# CD11a-positive versus CD11a-negative splenic CD4+ T cells in wild-type mice infected with Plasmodium chabaudi (1 to 232 of 465)

Foxp3-negative splenic CD4+ T cells were sorted from wild-type mice on day 6 of Plasmodium chabaudi infection. CD11a-positive cells, which are activated and responding to the parasite, are compared with CD11a-negative cells from the same infected animals. By this time, responding CD4+ T cells have passed their peak of division, around day 4, and are differentiating into effector cells.

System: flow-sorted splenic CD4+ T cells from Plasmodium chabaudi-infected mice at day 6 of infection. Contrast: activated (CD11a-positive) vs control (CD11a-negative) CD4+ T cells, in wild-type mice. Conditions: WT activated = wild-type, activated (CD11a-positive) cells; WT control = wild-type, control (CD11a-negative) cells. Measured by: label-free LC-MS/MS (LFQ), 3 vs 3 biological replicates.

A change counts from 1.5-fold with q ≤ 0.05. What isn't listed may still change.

Of 1627 proteins tested, 228 were higher and 237 lower in “WT activated” than in “WT control”.

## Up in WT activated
Gene name	Accession	Name	Factor	Consistent replicates	q
Rrm1	P07742	Ribonucleoside-diphosphate reductase large subunit	11-fold	3/3	1e-05
Kpna2	P52293	Importin subunit alpha-1	11-fold	3/3	0.0002
Stat4	P42228	Signal transducer and activator of transcription 4	8.2-fold	3/3	1e-05
Mki67	E9PVX6	Proliferation marker protein Ki-67	7.8-fold	3/3	0.002
Stmn1	P54227	Stathmin	7.8-fold	3/3	2e-05
Smc4	Q8CG47	Structural maintenance of chromosomes protein 4	6.8-fold	3/3	1e-05
S100a10	P08207	Protein S100-A10	6.8-fold	3/3	0.0002
Hat1	Q8BY71	Histone acetyltransferase type B catalytic subunit	6.6-fold	3/3	9e-06
Acot7	Q91V12	Cytosolic acyl coenzyme A thioester hydrolase	5.9-fold	3/3	1e-05
Itgb1	P09055	Integrin beta-1	5.8-fold	3/3	0.0004
Lig1	P37913	DNA ligase 1	5.7-fold	3/3	2e-05
Ifi211/Ifi205a	P0DOV1	Interferon-activable protein 211	5.6-fold	3/3	0.003
Cdk1	P11440	Cyclin-dependent kinase 1	5.6-fold	3/3	3e-05
Casp3	P70677	Caspase-3	5.4-fold	3/3	9e-06
Pcna	P17918	Proliferating cell nuclear antigen	5-fold	3/3	1e-05
Ncapd2	Q8K2Z4	Condensin complex subunit 1	4.3-fold	3/3	0.0009
Anxa2	P07356	Annexin A2	4.1-fold	3/3	0.0001
Dhfr	P00375	Dihydrofolate reductase	4-fold	3/3	0.0008
Psat1	Q99K85	Phosphoserine aminotransferase	4-fold	3/3	9e-06
Ripk3	Q9QZL0	Receptor-interacting serine/threonine-protein kinase 3	3.8-fold	3/3	3e-05
Rfc2	Q9WUK4	Replication factor C subunit 2	3.6-fold	3/3	0.0005
Dnmt1	P13864	DNA (cytosine-5)-methyltransferase 1	3.5-fold	3/3	0.0002
Irf4	Q64287	Interferon regulatory factor 4	3.3-fold	3/3	0.0001
S100a4	P07091	Protein S100-A4	3.3-fold	3/3	0.001
Mcm4	P49717	DNA replication licensing factor MCM4	3.3-fold	3/3	5e-05
Mcm5	P49718	DNA replication licensing factor MCM5	3.3-fold	3/3	9e-05
Lrba	Q9ESE1	Lipopolysaccharide-responsive and beige-like anchor protein	3.3-fold	3/3	0.0004
Ifi204	P0DOV2	Interferon-activable protein 204	3.2-fold	3/3	0.0002
Mcm3	P25206	DNA replication licensing factor MCM3	3.2-fold	3/3	9e-06
Mcm2	P97310	DNA replication licensing factor MCM2	3.2-fold	3/3	1e-05
Mcm7	Q61881	DNA replication licensing factor MCM7	3.1-fold	3/3	2e-05
Hdlbp	Q8VDJ3	Vigilin	3.1-fold	3/3	8e-05
Mcm6	P97311	DNA replication licensing factor MCM6	3-fold	3/3	1e-05
Rfc3	Q8R323	Replication factor C subunit 3	3-fold	3/3	0.004
Eif2a	Q8BJW6	Eukaryotic translation initiation factor 2A	3-fold	3/3	0.0002
Arhgef2	Q60875	Rho guanine nucleotide exchange factor 2	2.8-fold	3/3	0.0008
Nap1l1	P28656	Nucleosome assembly protein 1-like 1	2.8-fold	3/3	6e-05
Baz1a	O88379	Bromodomain adjacent to zinc finger domain protein 1A	2.8-fold	2/2	0.009
Ctsb	P10605	Cathepsin B	2.7-fold	3/3	0.0009
Mad2l1	Q9Z1B5	Mitotic spindle assembly checkpoint protein MAD2A	2.7-fold	3/3	0.0007
Nfatc1	O88942	Nuclear factor of activated T-cells, cytoplasmic 1	2.7-fold	3/3	0.003
Top2a	Q01320	DNA topoisomerase 2-alpha	2.7-fold	3/3	0.002
Lpxn	Q99N69	Leupaxin	2.6-fold	3/3	7e-05
Smc2	Q8CG48	Structural maintenance of chromosomes protein 2	2.6-fold	3/3	0.002
Dnajb11	Q99KV1	DnaJ homolog subfamily B member 11	2.6-fold	3/3	0.0006
Lman2	Q9DBH5	Vesicular integral-membrane protein VIP36	2.6-fold	3/3	0.001
Septin11	Q8C1B7	Septin-11	2.5-fold	3/3	0.001
Rfc4	Q99J62	Replication factor C subunit 4	2.5-fold	3/3	0.005
Umps	P13439	Uridine 5'-monophosphate synthase	2.5-fold	3/3	0.0003
Tpm4	Q6IRU2	Tropomyosin alpha-4 chain	2.5-fold	3/3	5e-05
Hsp90b1	P08113	Endoplasmin	2.5-fold	3/3	0.002
Unc119b	Q8C4B4	Protein unc-119 homolog B	2.4-fold	3/3	0.0009
Phf6	Q9D4J7	PHD finger protein 6	2.4-fold	3/3	0.002
Hmgn2	P09602	Non-histone chromosomal protein HMG-17	2.4-fold	2/2	0.05
Psme3	P61290	Proteasome activator complex subunit 3	2.4-fold	3/3	0.0003
Nup50	Q9JIH2	Nuclear pore complex protein Nup50	2.4-fold	3/3	0.0007
Glrx	Q9QUH0	Glutaredoxin-1	2.3-fold	3/3	0.0001
Mvp	Q9EQK5	Major vault protein	2.3-fold	3/3	0.05
Hspa5	P20029	Endoplasmic reticulum chaperone BiP	2.3-fold	3/3	0.0002
Kpna3	O35344	Importin subunit alpha-4	2.3-fold	3/3	0.002
Smarcc1	P97496	SWI/SNF complex subunit SMARCC1	2.3-fold	3/3	0.0006
Fabp5	Q05816	Fatty acid-binding protein 5	2.3-fold	3/3	0.01
Ifih1	Q8R5F7	Interferon-induced helicase C domain-containing protein 1	2.3-fold	3/3	0.009
Pdia6	Q922R8	Protein disulfide-isomerase A6	2.3-fold	3/3	0.0003
Ipo7	Q9EPL8	Importin-7	2.3-fold	3/3	0.0006
Tubb5	P99024	Tubulin beta-5 chain	2.3-fold	3/3	5e-05
Ide	Q9JHR7	Insulin-degrading enzyme	2.3-fold	3/3	0.0004
Rab8b	P61028	Ras-related protein Rab-8B	2.2-fold	3/3	0.0009
Metap2	O08663	Methionine aminopeptidase 2	2.2-fold	3/3	0.001
Lgals1	P16045	Galectin-1	2.2-fold	3/3	0.001
Ptms	Q9D0J8	Parathymosin	2.2-fold	3/3	0.003
Erp29	P57759	Endoplasmic reticulum resident protein 29	2.2-fold	3/3	0.004
Pfkp	Q9WUA3	ATP-dependent 6-phosphofructokinase, platelet type	2.2-fold	3/3	0.0004
Sgta	Q8BJU0	Small glutamine-rich tetratricopeptide repeat-containing protein alpha	2.2-fold	3/3	0.002
Lman1	Q9D0F3	Protein ERGIC-53	2.2-fold	3/3	0.01
Rnh1	Q91VI7	Ribonuclease inhibitor	2.2-fold	3/3	4e-05
Rfc5	Q9D0F6	Replication factor C subunit 5	2.2-fold	3/3	0.008
Nop2	Q922K7	28S rRNA (cytosine-C(5))-methyltransferase	2.1-fold	3/3	0.002
Caprin1	Q60865	Caprin-1	2.1-fold	3/3	0.001
Ybx1	P62960	Y-box-binding protein 1	2.1-fold	3/3	0.002
Nudc	O35685	Nuclear migration protein nudC	2.1-fold	3/3	0.0006
Lyar	Q08288	Cell growth-regulating nucleolar protein	2-fold	3/3	0.002
Mical1	Q8VDP3	[F-actin]-monooxygenase MICAL1	2-fold	3/3	0.004
G3bp1	P97855	Ras GTPase-activating protein-binding protein 1	2-fold	3/3	0.0006
Tuba1b	P05213	Tubulin alpha-1B chain	2-fold	3/3	9e-05
Gfpt1	P47856	Glutamine--fructose-6-phosphate aminotransferase [isomerizing] 1	2-fold	3/3	0.002
Tpi1	P17751	Triosephosphate isomerase	2-fold	3/3	0.002
Nfkb2	Q9WTK5	Nuclear factor NF-kappa-B p100 subunit	2-fold	3/3	0.002
Psmb6	Q60692	Proteasome subunit beta type-6	2-fold	3/3	0.003
Cad	B2RQC6	Multifunctional protein CAD	2-fold	3/3	0.0005
Sh3bgrl	Q9JJU8	Adapter Sh3bgrl	2-fold	3/3	0.0006
Sec61a1	P61620	Protein transport protein Sec61 subunit alpha isoform 1	2-fold	3/3	0.005
Shmt2	Q9CZN7	Serine hydroxymethyltransferase, mitochondrial	2-fold	3/3	0.0006
Ipo5	Q8BKC5	Importin-5	2-fold	3/3	0.0001
Shmt1	P50431	Serine hydroxymethyltransferase, cytosolic	2-fold	3/3	0.002
Sugt1	Q9CX34	Protein SGT1 homolog	1.9-fold	3/3	0.003
Tradd	Q3U0V2	Tumor necrosis factor receptor type 1-associated DEATH domain protein	1.9-fold	3/3	0.002
Itgb2	P11835	Integrin beta-2	1.9-fold	3/3	0.005
B4galnt1	Q09200	Beta-1,4 N-acetylgalactosaminyltransferase 1	1.9-fold	3/3	0.002
Decr1	Q9CQ62	2,4-dienoyl-CoA reductase [(3E)-enoyl-CoA-producing], mitochondrial	1.9-fold	3/3	0.01
Eif4e	P63073	Eukaryotic translation initiation factor 4E	1.9-fold	3/3	0.001
Fasn	P19096	Fatty acid synthase	1.9-fold	3/3	0.0002
Manf	Q9CXI5	Mesencephalic astrocyte-derived neurotrophic factor	1.9-fold	3/3	0.01
Pbdc1	Q9D0B6	Protein PBDC1	1.9-fold	3/3	0.002
Itgal	P24063	Integrin alpha-L	1.9-fold	3/3	0.0008
Cab39	Q06138	Calcium-binding protein 39	1.9-fold	3/3	0.005
Atp2a2	O55143	Sarcoplasmic/endoplasmic reticulum calcium ATPase 2	1.9-fold	3/3	0.002

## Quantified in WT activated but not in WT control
Gene	Protein id	Name	Replicates detected
Uhrf1	Q8VDF2	E3 ubiquitin-protein ligase UHRF1	3/3
Marcksl1	P28667	MARCKS-related protein	3/3
Ybx3	Q9JKB3	Y-box-binding protein 3	3/3
Rrm2	P11157	Ribonucleoside-diphosphate reductase subunit M2	3/3
Ube2c	Q9D1C1	Ubiquitin-conjugating enzyme E2 C	3/3
Nbeal2	Q6ZQA0	Neurobeachin-like protein 2	3/3
Niban1	Q3UW53	Protein Niban 1	3/3
Larp1	Q6ZQ58	La-related protein 1	3/3
Pola1	P33609	DNA polymerase alpha catalytic subunit	3/3
Kif4	P33174	Chromosome-associated kinesin KIF4	3/3
Tfrc	Q62351	Transferrin receptor protein 1	3/3
Hells	Q60848	Lymphocyte-specific helicase	3/3
Nmral1	Q8K2T1	NmrA-like family domain-containing protein 1	3/3
Rabgap1l	A6H6A9	Rab GTPase-activating protein 1-like	3/3
Sh3glb1	Q9JK48	Endophilin-B1	3/3
Pola2	P33611	DNA polymerase alpha subunit B	3/3
Marcks	P26645	Myristoylated alanine-rich C-kinase substrate	3/3
Hirip3	Q8BLH7	HIRA-interacting protein 3	3/3

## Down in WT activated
Gene	Accession	Protein name	Factor	Consistent replicates	q
Ldhb	P16125	L-lactate dehydrogenase B chain	13-fold	3/3	4e-06
Pgm2	Q7TSV4	Phosphopentomutase	7.7-fold	3/3	2e-05
Ifit1	Q64282	Antiviral innate immune response effector IFIT1	7.7-fold	3/3	6e-06
Idh2	P54071	Isocitrate dehydrogenase [NADP], mitochondrial	5.6-fold	3/3	9e-06
Slfn5	Q8CBA2	Schlafen family member 5	5-fold	3/3	6e-05
Gsr	P47791	Glutathione reductase, mitochondrial	4.8-fold	3/3	3e-05
Lmnb2	P21619	Lamin-B2	4.6-fold	3/3	9e-06
Acaa2	Q8BWT1	3-ketoacyl-CoA thiolase, mitochondrial	4.3-fold	3/3	3e-05
Mdh1	P14152	Malate dehydrogenase, cytoplasmic	4.3-fold	3/3	3e-05
Acyp1	P56376	Acylphosphatase-1	4.1-fold	3/3	6e-05
Actn1	Q7TPR4	Alpha-actinin-1	4-fold	3/3	9e-06
Ckb	Q04447	Creatine kinase B-type	3.8-fold	3/3	9e-05
Gsn	P13020	Gelsolin	3.7-fold	3/3	2e-05
Cmas	Q99KK2	N-acylneuraminate cytidylyltransferase	3.7-fold	3/3	0.0003
Prdx6	O08709	Peroxiredoxin-6	3.7-fold	3/3	2e-05
Pik3cd	O35904	Phosphatidylinositol 4,5-bisphosphate 3-kinase catalytic subunit delta isoform	3.6-fold	3/3	0.0008
Cbr1	P48758	Carbonyl reductase [NADPH] 1	3.5-fold	3/3	6e-05
Rgs10	Q9CQE5	Regulator of G-protein signaling 10	3.5-fold	3/3	0.005
Pdlim1	O70400	PDZ and LIM domain protein 1	3.5-fold	3/3	1e-05
Banf1	O54962	Barrier-to-autointegration factor	3.4-fold	3/3	0.003
Macroh2a1	Q9QZQ8	Core histone macro-H2A.1	3.4-fold	3/3	1e-05
Cdkn1b	P46414	Cyclin-dependent kinase inhibitor 1B	3.3-fold	3/3	0.0002
Gdi1	P50396	Rab GDP dissociation inhibitor alpha	3.3-fold	3/3	5e-05
Isg15	Q64339	Ubiquitin-like protein ISG15	3.2-fold	3/3	0.0001
Acot2/Acot1	Q9QYR9	Acyl-coenzyme A thioesterase 2, mitochondrial	3.2-fold	3/3	0.004
Samhd1	Q60710	Deoxynucleoside triphosphate triphosphohydrolase SAMHD1	3.1-fold	3/3	1e-05
Apex1	P28352	DNA repair nuclease/redox regulator APEX1	3.1-fold	3/3	3e-05
Lta4h	P24527	Leukotriene A-4 hydrolase	3.1-fold	3/3	9e-06
Sp100	O35892	Nuclear autoantigen Sp-100	3-fold	3/3	1e-05
Rigi	Q6Q899	Antiviral innate immune response receptor RIG-I	3-fold	3/3	0.0003
Dffa	O54786	DNA fragmentation factor subunit alpha	3-fold	2/2	0.002
Hsdl1	Q8BTX9	Inactive hydroxysteroid dehydrogenase-like protein 1	3-fold	3/3	0.0005
Glyr1	Q922P9	Cytokine-like nuclear factor N-PAC	3-fold	3/3	0.0002
Cbx1	P83917	Chromobox protein homolog 1	3-fold	3/3	0.0003
Stat1	P42225	Signal transducer and activator of transcription 1	3-fold	3/3	9e-06
Galk2	Q68FH4	N-acetylgalactosamine kinase	2.9-fold	3/3	0.0003
Ttc38	A3KMP2	Tetratricopeptide repeat protein 38	2.9-fold	3/3	0.002
Tecpr1	Q80VP0	Tectonin beta-propeller repeat-containing protein 1	2.8-fold	2/2	0.02
Hp1bp3	Q3TEA8	Heterochromatin protein 1-binding protein 3	2.8-fold	3/3	6e-05
Tgtp1/Tgtp2	Q62293	T-cell-specific guanine nucleotide triphosphate-binding protein 1	2.8-fold	3/3	3e-05
Spr	Q64105	Sepiapterin reductase	2.8-fold	3/3	0.0001
Hmgn1	P18608	Non-histone chromosomal protein HMG-14	2.7-fold	3/3	0.0004
Hmgb1	P63158	High mobility group protein B1	2.7-fold	3/3	3e-05
Ivd	Q9JHI5	Isovaleryl-CoA dehydrogenase, mitochondrial	2.7-fold	3/3	0.0004
Isoc2a	P85094	Isochorismatase domain-containing protein 2A	2.7-fold	3/3	0.002
Akr1b1	P45376	Aldo-keto reductase family 1 member B1	2.7-fold	3/3	5e-05
Pdcd4	Q61823	Programmed cell death protein 4	2.7-fold	3/3	3e-05
Thumpd1	Q99J36	THUMP domain-containing protein 1	2.7-fold	3/3	0.0001
Sod2	P09671	Superoxide dismutase [Mn], mitochondrial	2.6-fold	3/3	0.001
Tbca	P48428	Tubulin-specific chaperone A	2.6-fold	3/3	0.0002
Cpne3	Q8BT60	Copine-3	2.6-fold	3/3	0.0008
Cirbp	P60824	Cold-inducible RNA-binding protein	2.6-fold	3/3	0.01
H1-2	P15864	Histone H1.2	2.6-fold	3/3	3e-05
Zbp1	Q9QY24	Z-DNA-binding protein 1	2.5-fold	3/3	0.0002
Gatd3	Q9D172	Glutamine amidotransferase-like class 1 domain-containing protein 3, mitochondrial	2.5-fold	3/3	7e-05
Qdpr	Q8BVI4	Dihydropteridine reductase	2.5-fold	3/3	0.001
Glul	P15105	Glutamine synthetase	2.5-fold	2/2	0.003
Pyhin1/Ifi214	Q8BV49	Pyrin and HIN domain-containing protein 1	2.5-fold	3/3	0.0002
Sh3bp1	P55194	SH3 domain-binding protein 1	2.4-fold	3/3	0.003
Acat1	Q8QZT1	Acetyl-CoA acetyltransferase, mitochondrial	2.4-fold	3/3	4e-05
Gstp1/Gstp2	P19157	Glutathione S-transferase P 1	2.4-fold	3/3	0.0002
Gpx1	P11352	Glutathione peroxidase 1	2.4-fold	3/3	0.001
Eci1	P42125	Enoyl-CoA delta isomerase 1, mitochondrial	2.4-fold	3/3	0.004
H2ac20/Hist2h2aa1	Q64523	Histone H2A type 2-C	2.4-fold	3/3	0.0008
Tnfaip8l2	Q9D8Y7	Tumor necrosis factor alpha-induced protein 8-like protein 2	2.3-fold	3/3	0.0002
Gar1	Q9CY66	H/ACA ribonucleoprotein complex subunit 1	2.3-fold	3/3	0.0004
Eif4a2	P10630	Eukaryotic initiation factor 4A-II	2.3-fold	2/2	0.01
Stk24	Q99KH8	Serine/threonine-protein kinase 24	2.3-fold	3/3	0.0004
Sun2	Q8BJS4	SUN domain-containing protein 2	2.3-fold	3/3	0.0004
Crlf3	Q9Z2L7	Cytokine receptor-like factor 3	2.3-fold	3/3	5e-05
Dguok	Q9QX60	Deoxyguanosine kinase, mitochondrial	2.3-fold	2/2	0.02
Dkc1	Q9ESX5	H/ACA ribonucleoprotein complex subunit DKC1	2.2-fold	3/3	9e-05
Sub1	P11031	Activated RNA polymerase II transcriptional coactivator p15	2.2-fold	3/3	0.0002
Nit2	Q9JHW2	Omega-amidase NIT2	2.2-fold	3/3	0.001
Nhp2	Q9CRB2	H/ACA ribonucleoprotein complex subunit 2	2.2-fold	3/3	0.002
H1-0	P10922	Histone H1.0	2.2-fold	3/3	0.0005
Pcmt1	P23506	Protein-L-isoaspartate(D-aspartate) O-methyltransferase	2.1-fold	3/3	0.02
Prkacb	P68181	cAMP-dependent protein kinase catalytic subunit beta	2.1-fold	3/3	0.003
H2-Q7/H2-Q9/H2-Q8	P14429	H-2 class I histocompatibility antigen, Q7 alpha chain	2.1-fold	3/3	0.0002
Cnp	P16330	2',3'-cyclic-nucleotide 3'-phosphodiesterase	2.1-fold	3/3	0.0005
Echs1	Q8BH95	Enoyl-CoA hydratase, mitochondrial	2.1-fold	3/3	0.009
Me2	Q99KE1	NAD-dependent malic enzyme, mitochondrial	2.1-fold	3/3	0.0005
Gfus	P23591	GDP-L-fucose synthase	2.1-fold	3/3	0.006
Sfxn3	Q91V61	Sideroflexin-3	2.1-fold	3/3	0.004
Anxa5	P48036	Annexin A5	2.1-fold	3/3	0.02
Armc10	Q9D0L7	Armadillo repeat-containing protein 10	2-fold	3/3	0.008
Isg20	Q9JL16	Interferon-stimulated gene 20 kDa protein	2-fold	3/3	0.002
Psip1	Q99JF8	PC4 and SFRS1-interacting protein	2-fold	3/3	0.001
Mtarc2	Q922Q1	Mitochondrial amidoxime reducing component 2	2-fold	3/3	0.002
Gbp2	Q9Z0E6	Guanylate-binding protein 2	2-fold	3/3	0.0002
Top2b	Q64511	DNA topoisomerase 2-beta	2-fold	3/3	0.0009
Add3	Q9QYB5	Gamma-adducin	2-fold	3/3	0.005
H1-1	P43275	Histone H1.1	2-fold	3/3	0.0002
Ube2i	P63280	SUMO-conjugating enzyme UBC9	2-fold	3/3	0.0009
Park7	Q99LX0	Parkinson disease protein 7 homolog	2-fold	3/3	0.0003
Rbm10	Q99KG3	RNA-binding protein 10	2-fold	3/3	0.0009
Suclg2	Q9Z2I8	Succinate--CoA ligase [GDP-forming] subunit beta, mitochondrial	2-fold	3/3	0.0009
Rprd1b	Q9CSU0	Regulation of nuclear pre-mRNA domain-containing protein 1B	2-fold	3/3	0.0003
Sec31b	Q3TZ89	Protein transport protein Sec31B	2-fold	3/3	0.004
Cox6a1	P43024	Cytochrome c oxidase subunit 6A1, mitochondrial	2-fold	3/3	0.01
Phpt1	Q9DAK9	14 kDa phosphohistidine phosphatase	2-fold	3/3	0.003
Tfam	P40630	Transcription factor A, mitochondrial	1.9-fold	3/3	0.002
Rps6ka3	P18654	Ribosomal protein S6 kinase alpha-3	1.9-fold	3/3	0.003
Nop58	Q6DFW4	Nucleolar protein 58	1.9-fold	3/3	0.0003
Pura	P42669	Transcriptional activator protein Pur-alpha	1.9-fold	3/3	0.005
Hsd17b10	O08756	3-hydroxyacyl-CoA dehydrogenase type-2	1.9-fold	3/3	0.002
Rassf2	Q8BMS9	Ras association domain-containing protein 2	1.9-fold	3/3	0.0005

The CD11a-positive cells carry much more of the cell-cycle and DNA synthesis machinery: Ki-67, PCNA, CDK1, MCMs, ribonucleotide reductase and DNA ligase 1. They also have more STAT4 and IRF4, transcription factors that act in Th1 and effector differentiation. Cells without CD11a retain more of the CDK inhibitor p27 (Cdkn1b), lactate dehydrogenase B and interferon-stimulated proteins such as IFIT1, ISG15 and SLFN5.